## Amuc_1412 – Uncharacterized protein, Akkermansia muciniphila [B2UKW2]

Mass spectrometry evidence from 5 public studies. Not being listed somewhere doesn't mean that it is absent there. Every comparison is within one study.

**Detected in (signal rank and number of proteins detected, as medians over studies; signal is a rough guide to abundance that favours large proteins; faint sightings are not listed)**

cultured cells; no. 99 of 710 (3 studies, 86 to 840)
feces (Mus musculus with Bacteroides caecimuris with Akkermansia muciniphila); no. 250 of 3900 (1 study)

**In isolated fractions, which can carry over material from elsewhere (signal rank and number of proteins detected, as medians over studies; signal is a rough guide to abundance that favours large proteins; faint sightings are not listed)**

cultured cells, extracellular vesicles; no. 190 of 1200 (1 study)

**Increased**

added Akkermansia muciniphila vs Bacteroides caecimuris alone, in Hsp60-deleted mice, in feces of gnotobiotic mice colonized with Bacteroides caecimuris: quantified only in Hsp60 deletion, +Akkermansia (n=6)

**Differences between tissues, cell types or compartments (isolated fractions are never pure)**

extracellular vesicles vs EV-free supernatant, in secreted fractions of Akkermansia muciniphila culture medium: quantified only in Extracellular vesicles (n=3)